fars-1 – phenylalanine--tRNA ligase, Caenorhabditis elegans

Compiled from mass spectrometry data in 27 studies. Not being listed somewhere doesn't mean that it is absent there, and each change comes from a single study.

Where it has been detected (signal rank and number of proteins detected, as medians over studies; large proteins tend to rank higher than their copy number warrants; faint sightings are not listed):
• gonad	rank 440 of 2500 (1 study)
• embryo	rank 410 of 1900 (1 study)
• larva	rank 580 of 3300 (1 study)
• whole organism	rank 690 of 4100 (6 studies, 600 to 1100)
• whole body	rank 780 of 4700 (7 studies, 540 to 970)
• dauer larva	rank 640 of 3100 (1 study)
• whole animal	rank 770 of 4300 (3 studies, 550 to 920)
• young adult	rank 950 of 4900 (3 studies, 540 to 1000)
• intestine	rank 690 of 2100 (1 study)
• L4 larva	rank 670 of 1700 (1 study)
• germline	rank 470 of 720 (1 study)
• adult worm	rank 820 of 2100 (1 study)

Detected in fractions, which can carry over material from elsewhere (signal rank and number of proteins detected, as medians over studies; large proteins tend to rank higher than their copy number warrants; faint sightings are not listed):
• whole animal, insoluble fraction	rank 450 of 3900 (1 study)
• whole-animal lysate, insoluble fraction	rank 560 of 2700 (1 study)
• whole-animal lysate, soluble fraction	rank 930 of 4000 (1 study)
• whole animal, polysomes	rank 800 of 2900 (1 study)

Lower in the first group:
• added Sip1 vs no added chaperone, in soluble fraction of lysate from non-synchronized hsp-17 deletion Caenorhabditis elegans heated at 37 °C: 1.6-fold (n=4)
• day 5 vs day 1 of adulthood, wild type, in whole adult C. elegans worms: 2.1-fold (n=4)
• day 15 vs day 1 of adulthood, wild type, in whole adult C. elegans worms: 1.6-fold (n=4)
• adult day 12 vs adult day 2, both control RNAi, in whole adult Caenorhabditis elegans worms fed E. coli HT115: 1.5-fold (n=5)

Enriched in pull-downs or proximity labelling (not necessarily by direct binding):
• anti-Lys48-linked polyubiquitin IP vs anti-FLAG control IP, in immunoprecipitates from wild-type Caenorhabditis elegans at day 5 of adulthood: quantified only in K48 polyUb IP (n=3)

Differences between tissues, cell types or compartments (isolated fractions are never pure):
• gonad vs intestine, single-worm tissue, in Caenorhabditis elegans: 1.6-fold higher (n=6)
• gonad vs intestine, in Caenorhabditis elegans: 5.6-fold higher (n=3)